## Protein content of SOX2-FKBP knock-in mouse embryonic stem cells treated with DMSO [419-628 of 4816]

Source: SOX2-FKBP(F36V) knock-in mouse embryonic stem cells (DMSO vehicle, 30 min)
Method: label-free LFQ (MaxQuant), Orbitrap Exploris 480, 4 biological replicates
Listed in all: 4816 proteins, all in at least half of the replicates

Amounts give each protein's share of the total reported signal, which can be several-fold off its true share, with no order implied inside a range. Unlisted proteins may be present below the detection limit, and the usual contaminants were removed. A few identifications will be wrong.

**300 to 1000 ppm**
Abcf2 ATP-binding cassette sub-family F member 2
Acadm Medium-chain specific acyl-CoA dehydrogenase, mitochondrial
Acat2 Acetyl-CoA acetyltransferase, cytosolic
Aco2 Aconitate hydratase, mitochondrial
Acp1 Low molecular weight phosphotyrosine protein phosphatase
Afg2a ATPase family gene 2 protein homolog A
Alpl Alkaline phosphatase, tissue-nonspecific isozyme
Apmap Adipocyte plasma membrane-associated protein
Aprt Adenine phosphoribosyltransferase
Arf5 ADP-ribosylation factor 5
Arglu1 Arginine and glutamate-rich protein 1
Arid1b AT-rich interactive domain-containing protein 1B
Atp1b1 Sodium/potassium-transporting ATPase subunit beta-1
Atp5f1e ATP synthase F(1) complex subunit epsilon, mitochondrial
Atp5me ATP synthase F(0) complex subunit e, mitochondrial
Atp6v1a V-type proton ATPase catalytic subunit A
Bag3 BAG family molecular chaperone regulator 3
Bcap31 B-cell receptor-associated protein 31
Bicra BRD4-interacting chromatin-remodeling complex-associated protein
Bsg Basigin
Btf3 Transcription factor BTF3
Bub3 Mitotic checkpoint protein BUB3
Cad Multifunctional protein CAD
Cap1 Adenylyl cyclase-associated protein 1
Capzb F-actin-capping protein subunit beta
Cbx5 Chromobox protein homolog 5
Cd9 CD9 antigen
Cdc37 Hsp90 co-chaperone Cdc37
Cdk1 Cyclin-dependent kinase 1
Cdk12 Cyclin-dependent kinase 12
Cdv3 Protein CDV3
Cfdp1 Craniofacial development protein 1
Clic4 Chloride intracellular channel protein 4
Cnbp CCHC-type zinc finger nucleic acid binding protein
Cnn3 Calponin-3
Cox5a Cytochrome c oxidase subunit 5A, mitochondrial
Csnk2a1 Casein kinase II subunit alpha
Ctbp2 C-terminal-binding protein 2
Ctnna1 Catenin alpha-1
Cyb5b Cytochrome b5 type B
Cyb5r3 NADH-cytochrome b5 reductase 3
Cycs Cytochrome c, somatic
Ddb1 DNA damage-binding protein 1
Ddost Dolichyl-diphosphooligosaccharide--protein glycosyltransferase 48 kDa subunit
Ddx17 Probable ATP-dependent RNA helicase DDX17
Dhfr Dihydrofolate reductase
Dhx15 ATP-dependent RNA helicase DHX15
Dkc1 H/ACA ribonucleoprotein complex subunit DKC1
Dnajc7 DnaJ homolog subfamily C member 7
Dnajc8 DnaJ homolog subfamily C member 8
Dync1h1 Cytoplasmic dynein 1 heavy chain 1
Edf1 Endothelial differentiation-related factor 1
Eftud2 116 kDa U5 small nuclear ribonucleoprotein component
Eif1ax Eukaryotic translation initiation factor 1A, X-chromosomal
Eif2a Eukaryotic translation initiation factor 2A
Eif3b Eukaryotic translation initiation factor 3 subunit B
Eif3e Eukaryotic translation initiation factor 3 subunit E
Eif3f Eukaryotic translation initiation factor 3 subunit F
Eif3g Eukaryotic translation initiation factor 3 subunit G
Eif3k Eukaryotic translation initiation factor 3 subunit K
Eif4a3 Eukaryotic initiation factor 4A-III
Eif4e Eukaryotic translation initiation factor 4E
Eif4g1 Eukaryotic translation initiation factor 4 gamma 1
Eif4h Eukaryotic translation initiation factor 4H
Eif5b Eukaryotic translation initiation factor 5B
Elavl1 ELAV-like protein 1
Eloc Elongin-C
Eprs1 Bifunctional glutamate/proline--tRNA ligase
Etf1 Eukaryotic peptide chain release factor subunit 1
Ewsr1 RNA-binding protein EWS
Farsa Phenylalanine--tRNA ligase alpha subunit
Fau Ubiquitin-like FUBI-ribosomal protein eS30 fusion protein
Fen1 Flap endonuclease 1
Flnb Filamin-B
Ganab Neutral alpha-glucosidase AB
Get3 ATPase GET3
Glud1 Glutamate dehydrogenase 1, mitochondrial
Gmps GMP synthase [glutamine-hydrolyzing]
Gnai2 Guanine nucleotide-binding protein G(i) subunit alpha-2
Grpel1 GrpE protein homolog 1, mitochondrial
Gspt1 Eukaryotic peptide chain release factor GTP-binding subunit ERF3A
Gsr Glutathione reductase, mitochondrial
Gsto1 Glutathione S-transferase omega-1
Gtpbp4 GTP-binding protein 4
Hat1 Histone acetyltransferase type B catalytic subunit
Hdac1 Histone deacetylase 1
Hells Lymphocyte-specific helicase
Hmgn1 Non-histone chromosomal protein HMG-14
Hsph1 Heat shock protein 105 kDa
Iars1 Isoleucine--tRNA ligase, cytoplasmic
Idh2 Isocitrate dehydrogenase [NADP], mitochondrial
Idh3a Isocitrate dehydrogenase [NAD] subunit alpha, mitochondrial
Ilf3 Interleukin enhancer-binding factor 3
Immt MICOS complex subunit Mic60
Kdm3a Lysine-specific demethylase 3A
Kpna2 Importin subunit alpha-1
Lactb2 Endoribonuclease LACTB2
Lbr Delta(14)-sterol reductase LBR
Lgals1 Galectin-1
Lima1 LIM domain and actin-binding protein 1
Luc7l Putative RNA-binding protein Luc7-like 1
Lyar Cell growth-regulating nucleolar protein
Mapre1 Microtubule-associated protein RP/EB family member 1
Marcks Myristoylated alanine-rich C-kinase substrate
Mesd LRP chaperone MESD
Mrps16 Small ribosomal subunit protein bS16m
Msh2 DNA mismatch repair protein Msh2
Msh6 DNA mismatch repair protein Msh6
Msn Moesin
Mtch2 Mitochondrial carrier homolog 2
Myh9 Myosin-9
Myl6 Myosin light polypeptide 6
Naa50 N-alpha-acetyltransferase 50
Nap1l1 Nucleosome assembly protein 1-like 1
Nars1 Asparagine--tRNA ligase, cytoplasmic
Nifk MKI67 FHA domain-interacting nucleolar phosphoprotein
Nolc1 Nucleolar and coiled-body phosphoprotein 1
Nop2 28S rRNA (cytosine-C(5))-methyltransferase
Npepps Puromycin-sensitive aminopeptidase
Nsfl1c NSFL1 cofactor p47
Nsun2 RNA cytosine C(5)-methyltransferase NSUN2
Nup85 Nuclear pore complex protein Nup85
Odf2l Protein BCAP
Pdha1 Pyruvate dehydrogenase E1 component subunit alpha, somatic form, mitochondrial
Pdhb Pyruvate dehydrogenase E1 component subunit beta, mitochondrial
Pdlim1 PDZ and LIM domain protein 1
Pes1 Pescadillo homolog
Pfas Phosphoribosylformylglycinamidine synthase
Phgdh D-3-phosphoglycerate dehydrogenase
Plekhh1 Pleckstrin homology domain-containing family H member 1
Ppa1 Inorganic pyrophosphatase
Ppid Peptidyl-prolyl cis-trans isomerase D
Ppil1 Peptidyl-prolyl cis-trans isomerase-like 1
Prep Prolyl endopeptidase
Prpf19 Pre-mRNA-processing factor 19
Prps1 Ribose-phosphate pyrophosphokinase 1
Psma3 Proteasome subunit alpha type-3
Psma4 Proteasome subunit alpha type-4
Psma6 Proteasome subunit alpha type-6
Psmb2 Proteasome subunit beta type-2
Psmb5 Proteasome subunit beta type-5
Psmb6 Proteasome subunit beta type-6
Psmb7 Proteasome subunit beta type-7
Psmc3 26S proteasome regulatory subunit 6A
Psmc5 26S proteasome regulatory subunit 8
Psmd1 26S proteasome non-ATPase regulatory subunit 1
Psmd11 26S proteasome non-ATPase regulatory subunit 11
Psmd12 26S proteasome non-ATPase regulatory subunit 12
Psmd13 26S proteasome non-ATPase regulatory subunit 13
Psmd4 26S proteasome non-ATPase regulatory subunit 4
Psmd6 26S proteasome non-ATPase regulatory subunit 6
Rab1a Ras-related protein Rab-1A
Rabep1 Rab GTPase-binding effector protein 1
Rad23b UV excision repair protein RAD23 homolog B
Raly RNA-binding protein Raly
Rbm14 RNA-binding protein 14
Recql5 ATP-dependent DNA helicase Q5
Rhoa Transforming protein RhoA
Rpl22l1 Ribosomal protein eL22-like 1
Rpn2 Dolichyl-diphosphooligosaccharide--protein glycosyltransferase subunit 2
Rrm1 Ribonucleoside-diphosphate reductase large subunit
Rsl1d1 Ribosomal L1 domain-containing protein 1
Rtn3 Reticulon-3
Sae1 SUMO-activating enzyme subunit 1
Sap18 Histone deacetylase complex subunit SAP18
Sdha Succinate dehydrogenase [ubiquinone] flavoprotein subunit, mitochondrial
Sec61a1 Protein transport protein Sec61 subunit alpha isoform 1
Septin11 Septin-11
Septin2 Septin-2
Septin7 Septin-7
Sf3a3 Splicing factor 3A subunit 3
Sf3b3 Splicing factor 3B subunit 3
Slc25a4 ADP/ATP translocase 1
Slc39a10 Zinc transporter ZIP10
Slc3a2 Amino acid transporter heavy chain SLC3A2
Smarca5 SWI/SNF-related matrix-associated actin-dependent regulator of chromatin subfamily A member 5
Smc2 Structural maintenance of chromosomes protein 2
Snd1 Staphylococcal nuclease domain-containing protein 1
Snrnp70 U1 small nuclear ribonucleoprotein 70 kDa
Snrpa U1 small nuclear ribonucleoprotein A
Snrpb/Snrpn Small nuclear ribonucleoprotein-associated protein B
Snx3 Sorting nexin-3
Sod2 Superoxide dismutase [Mn], mitochondrial
Sptbn1 Spectrin beta chain, non-erythrocytic 1
Ssb Lupus La protein homolog
Supt16h FACT complex subunit SPT16
Tagln2 Transgelin-2
Tars1 Threonine--tRNA ligase 1, cytoplasmic
Tcof1 Treacle protein
Tecr Very-long-chain enoyl-CoA reductase
Tfrc Transferrin receptor protein 1
Thrap3 Thyroid hormone receptor-associated protein 3
Tma7 Translation machinery-associated protein 7
Tmsb10 Thymosin beta-10
Tomm40 Mitochondrial import receptor subunit TOM40 homolog
Top2a DNA topoisomerase 2-alpha
Tpr Nucleoprotein TPR
Trap1 Heat shock protein 75 kDa, mitochondrial
Ube2i SUMO-conjugating enzyme UBC9
Ube2v2 Ubiquitin-conjugating enzyme E2 variant 2
Ubr2 E3 ubiquitin-protein ligase UBR2
Upf1 Regulator of nonsense transcripts 1
Uqcrc1 Cytochrome b-c1 complex subunit 1, mitochondrial
Usp5 Ubiquitin carboxyl-terminal hydrolase 5
Vapa Vesicle-associated membrane protein-associated protein A
Vars1 Valine--tRNA ligase
Vcl Vinculin
Xpo1 Exportin-1
Yars1 Tyrosine--tRNA ligase, cytoplasmic
Ywhah 14-3-3 protein eta